BAG1, BAG family molecular chaperone regulator 1, Homo sapiens [Q99933] (entries 1 to 179 of 359)

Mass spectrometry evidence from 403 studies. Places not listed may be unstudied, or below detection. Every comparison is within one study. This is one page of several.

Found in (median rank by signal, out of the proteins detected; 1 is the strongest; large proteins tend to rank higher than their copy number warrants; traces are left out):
mammary xenograft tumor (Homo sapiens with Mus musculus) | no. 430 of 8100 (1 study)
red blood cells | no. 280 of 490 (1 study)
tear fluid | no. 710 of 2700 (6 studies, 330 to 1000)
MCF7 and T47D cells | no. 1300 of 7400 (1 study)
AML blasts | no. 1300 of 5800 (2 studies, 750 to 1900)
AMO-1 cells | no. 1300 of 5300 (1 study)
P12-ICHIKAWA cells | no. 1100 of 3300 (1 study)
tear fluid and conjunctival cells | no. 630 of 1100 (1 study)
ALL-SIL cells | no. 1200 of 3300 (1 study)
NB4 cells | no. 1500 of 4900 (2 studies, 1500 to 1600)
PNT1A cells | no. 1600 of 5300 (1 study)
ocular surface | no. 900 of 1600 (1 study)
22Rv1 cells | no. 1800 of 6000 (5 studies, 1100 to 3500)
iPSC-derived dopaminergic neurons | no. 2200 of 8800 (1 study)
neutrophils | no. 1500 of 3800 (2 studies, 1100 to 1900)
synovial membrane | no. 2100 of 7000 (1 study)
H292 cells | no. 1000 of 1700 (1 study)
breast | no. 2100 of 6600 (2 studies, 1700 to 2400)
blood neutrophils | no. 1800 of 4400 (2 studies, 870 to 2700)
lymphoma cell lines | no. 2600 of 9100 (1 study)
HPAC cells | no. 2100 of 6100 (1 study)
LM3 cells | no. 2000 of 5300 (1 study)
colorectal cancer organoids | no. 2200 of 6200 (1 study)
Ewing sarcoma cells | no. 2400 of 7300 (1 study)
BeWo b30 cells | no. 1800 of 4000 (1 study)
dermal fibroblasts | no. 2100 of 5300 (4 studies, 860 to 3500)
leukemic stem/progenitor cells | no. 2500 of 7800 (1 study)
KM12SM cells | no. 2300 of 6700 (1 study)
MM.1S cells | no. 2300 of 6100 (6 studies, 1700 to 3400)
prostate cancer cells | no. 2900 of 9600 (1 study)
mobilized peripheral blood CD34+ cells | no. 2700 of 8300 (1 study)
VCaP cells | no. 2500 of 7100 (1 study)
OCI-Ly1 cells | no. 2700 of 7900 (1 study)
NCI-H292 cells | no. 1400 of 2000 (1 study)
KM12C cells | no. 2500 of 6800 (1 study)
cervical squamous cell carcinoma cells | no. 2400 of 6300 (1 study)
SK-BR-3 cells | no. 2300 of 5700 (2 studies, 1600 to 3000)
RC-K8 cells | no. 2700 of 7800 (1 study)
pancreatic neuroendocrine neoplasm | no. 2600 of 7000 (1 study)
sperm | no. 2200 of 5000 (3 studies, 1500 to 4800)
MOLT-4 cells | no. 2500 of 6100 (1 study)
LOUCY cells | no. 1900 of 3600 (1 study)
microglia | no. 2700 of 7200 (1 study)
PLB-985 cells | no. 2400 of 5900 (1 study)
endometrium | no. 2000 of 4000 (1 study)
bone marrow plasma cells | no. 2300 of 4900 (2 studies, 1700 to 2800)
Merkel cell carcinoma xenograft tumor (Homo sapiens with Mus musculus) | no. 3300 of 11000 (1 study)
bronchial epithelial cells | no. 2000 of 3700 (1 study)
adipose tissue mast cells | no. 1800 of 3000 (1 study)
lung microvascular endothelial cells | no. 2200 of 4600 (1 study)
retinal pigment epithelium | no. 2800 of 7100 (1 study)
gingival crevicular fluid (Homo sapiens with microbial community) | no. 1600 of 2500 (1 study)
KM12 cells | no. 2500 of 5500 (2 studies, 2200 to 2800)
synovial fibroblasts | no. 2200 of 4100 (2 studies, 1000 to 3300)
SiHa cells (Homo sapiens with Human papillomavirus type 16) | no. 2100 of 3900 (1 study)
blood platelets | no. 2200 of 4100 (1 study)
lung | no. 3200 of 8800 (3 studies, 3100 to 4500)
A549-hACE2 cells | no. 2800 of 6700 (1 study)
articular chondrocytes | no. 3000 of 7200 (1 study)
A549-hACE2 cells (Homo sapiens with Severe acute respiratory syndrome coronavirus 2) | no. 2900 of 6700 (1 study)
skeletal muscle | no. 2500 of 4900 (2 studies, 2000 to 2900)
OPM-2 cells | no. 3200 of 8100 (1 study)
skin mast cells | no. 1900 of 2900 (1 study)
stem cell-derived islets | no. 2400 of 4700 (1 study)
lentoid bodies | no. 3300 of 8700 (1 study)
iPSC-derived neuronal cells | no. 3100 of 7600 (1 study)
EOL-1 cells | no. 2800 of 5900 (1 study)
hematopoietic stem cells | no. 2100 of 3500 (1 study)
stratum corneum | no. 2200 of 3500 (1 study)
H441 cells | no. 3200 of 7600 (1 study)
THP-1 cells | no. 2800 of 6100 (10 studies, middle half 2000 to 3000)
cancer cell lines | no. 3000 of 6600 (1 study)
imBMEP-A cells | no. 2200 of 3500 (1 study)
THP-1 macrophages | no. 2700 of 5500 (4 studies, 2400 to 3300)
Mono-Mac-6 cells | no. 2800 of 6000 (1 study)
NCI-H1568 cells | no. 3100 of 7200 (1 study)
colon mucosa | no. 2100 of 3300 (3 studies, 1600 to 2700)
MV4-11 cells | no. 2900 of 6300 (6 studies, 1300 to 4500)
BT-474 cells | no. 2800 of 5800 (4 studies, 2400 to 4200)
THP-1 macrophages (Homo sapiens with Vaccinia virus) | no. 3100 of 7200 (1 study)
SK-OV-3 cells | no. 2300 of 3900 (1 study)
HFFF-TERT fibroblasts (Homo sapiens with Human betaherpesvirus 5) | no. 3100 of 7000 (2 studies, 2800 to 3400)
neurons | no. 2800 of 5800 (1 study)
prostate tumor orthograft (Homo sapiens with Mus musculus) | no. 2000 of 3000 (1 study)
T-ALL cells | no. 3200 of 7500 (1 study)
GP2d cells | no. 3100 of 6700 (1 study)
pleura | no. 2800 of 5500 (1 study)
Ramos cells | no. 2800 of 5500 (2 studies, 2300 to 3300)
Kasumi-1 cells | no. 2500 of 4500 (3 studies, 1600 to 3600)
MCF-7 cells | no. 3000 of 6400 (19 studies, middle half 2700 to 3800)
soleus muscle | no. 2900 of 5800 (1 study)
THP-1 cells (Homo sapiens with Semliki Forest virus) | no. 2700 of 4900 (1 study)
double-positive cells | no. 2900 of 5800 (1 study)
KG-1a cells | no. 3000 of 6000 (1 study)
NB1 cells | no. 3500 of 8300 (2 studies, 3000 to 4000)
Ishikawa cells | no. 2800 of 5400 (2 studies, 1200 to 4500)
midbrain organoids | no. 3100 of 6300 (1 study)
iPSC-derived neurons | no. 3400 of 7500 (4 studies, 2500 to 4700)
HT-29 cells | no. 3700 of 9100 (3 studies, 2900 to 5900)
iPSC-derived cortical neurons | no. 2900 of 5500 (2 studies)
CD34+ hematopoietic stem/progenitor cells | no. 3300 of 7000 (1 study)
MOLM-13 cells | no. 3000 of 5800 (3 studies, 1100 to 3800)
OCI-AML3 cells | no. 2800 of 5200 (2 studies, 2600 to 3100)
SD-1 cells | no. 3000 of 5700 (1 study)
SIG-M5 cells | no. 3000 of 5800 (1 study)
T-REx-293 cells | no. 3800 of 8900 (1 study)
NALM-6 cells | no. 3600 of 8100 (1 study)
iPSC-derived microglia | no. 3300 of 6700 (2 studies, 2400 to 4100)
skin | no. 2900 of 5200 (3 studies, 460 to 3400)
K029A cells | no. 3300 of 6600 (1 study)
memory T cells | no. 3000 of 5500 (1 study)
peripheral blood mononuclear cells | no. 3200 of 6300 (3 studies, 3200 to 3400)
umbilical vein endothelial cells | no. 3200 of 6200 (2 studies, 2500 to 3800)
iPSC-derived macrophages | no. 3400 of 7200 (2 studies, 3300 to 3500)
JeKo-1 cells | no. 3000 of 5500 (1 study)
SNU-C5 cells (Homo sapiens with Escherichia coli) | no. 3900 of 9100 (1 study)
pancreas | no. 3200 of 6200 (1 study)
SKM-1 cells | no. 3200 of 6000 (1 study)
mesangial cells | no. 3400 of 6800 (1 study)
A549-ACE2 cells (Homo sapiens with Severe acute respiratory syndrome-related coronavirus) | no. 2900 of 4800 (1 study)
LS180 cells | no. 4300 of 11000 (1 study)
MDA-MB-468 cells | no. 3400 of 6700 (3 studies, 2900 to 4100)
colorectal tumor | no. 4200 of 10000 (1 study)
brain organoids (Homo sapiens with Oropouche virus) | no. 3000 of 5200 (1 study)
CD34+ bone marrow cells | no. 2700 of 4100 (1 study)
PANC-1 cells | no. 3800 of 8200 (2 studies, 3200 to 4400)
SNU-C5 cells | no. 3700 of 8000 (1 study)
PL-21 cells | no. 3200 of 5700 (1 study)
MM6 cells | no. 3300 of 5900 (1 study)
ME-1 cells | no. 3200 of 5800 (1 study)
testis | no. 3200 of 5700 (1 study)
pancreatic islets | no. 3100 of 5200 (2 studies, 2000 to 4200)
liver | no. 3300 of 6100 (5 studies, 3100 to 4100)
HMy2.C1R cells | no. 3800 of 7700 (1 study)
mammary epithelial and breast cancer cell lines | no. 2800 of 4300 (1 study)
monocytes | no. 2700 of 3900 (1 study)
NCI-H929 cells | no. 4000 of 8500 (1 study)
OCI-AML5 cells | no. 3300 of 5900 (1 study)
Hs 578T cells | no. 3200 of 5500 (1 study)
naive T cells | no. 3200 of 5400 (1 study)
K562 cells | no. 3600 of 6900 (16 studies, middle half 2900 to 4300)
luminal progenitor cells | no. 3300 of 5800 (1 study)
nasal epithelium ALI culture | no. 2800 of 4300 (1 study)
LNCaP cells | no. 3800 of 7700 (2 studies, 3300 to 4300)
KBM-7 cells | no. 3800 of 7500 (1 study)
exocrine pancreas | no. 3300 of 5800 (2 studies, 2500 to 4100)
dermal lymphatic endothelial cells | no. 3000 of 4600 (1 study)
A549 cells (Homo sapiens with Influenza A virus) | no. 4100 of 8600 (3 studies, 3400 to 5800)
ML-2 cells | no. 3400 of 5800 (1 study)
skin tumor | no. 3600 of 6500 (1 study)
cerebral organoids | no. 3700 of 7200 (4 studies, 3000 to 5200)
nasal epithelium ALI culture (Homo sapiens with Severe acute respiratory syndrome coronavirus 2) | no. 2900 of 4300 (1 study)
mesenchymal stem cells | no. 3700 of 6900 (2 studies, 2200 to 5200)
kidney | no. 3000 of 4500 (3 studies, 1400 to 4400)
U-937 cells | no. 3400 of 5800 (3 studies, 2100 to 4000)
peripheral blood AML blasts | no. 3300 of 5500 (1 study)
OCI-AML2 cells | no. 3200 of 5200 (2 studies, 3100 to 3400)
pancreatic tumor | no. 4000 of 8200 (2 studies, 2900 to 5100)
AsPC-1 cells | no. 3700 of 6700 (1 study)
right atrium | no. 3300 of 5200 (2 studies, 3000 to 3600)
BT-549 cells | no. 3800 of 7000 (3 studies, 3200 to 4200)
HepG2 cells | no. 4100 of 8200 (7 studies, 2500 to 5400)
T47D cells | no. 3300 of 5200 (4 studies, 2500 to 3400)
DKFZ-BT66 cells | no. 3500 of 5700 (1 study)
HL-60 cells | no. 3300 of 5300 (3 studies, 740 to 3600)
ovarian tumor | no. 3900 of 7300 (3 studies, 3500 to 4100)
COR-L24 cells | no. 4200 of 8500 (1 study)
SK-N-BE(2) cells | no. 3800 of 6800 (2 studies, 3700 to 3800)
HAP1 cells | no. 4100 of 8000 (4 studies, 1700 to 5800)
A549 cells | no. 4000 of 7400 (13 studies, middle half 3300 to 4400)
neural progenitor cells | no. 4000 of 7300 (3 studies, 2700 to 5100)
RS4;11 cells | no. 3500 of 5800 (1 study)
transplanted colon organoids | no. 3200 of 4700 (1 study)
tumor | no. 3700 of 6200 (1 study)
TEX cells | no. 3800 of 6800 (1 study)
peripheral blood leukemia cells | no. 3500 of 5600 (3 studies, 3400 to 3500)
MDA-MB-231 cells | no. 3900 of 7000 (9 studies, middle half 3500 to 5200)
T2 cells | no. 3200 of 4700 (1 study)
myotubes | no. 3200 of 4800 (1 study)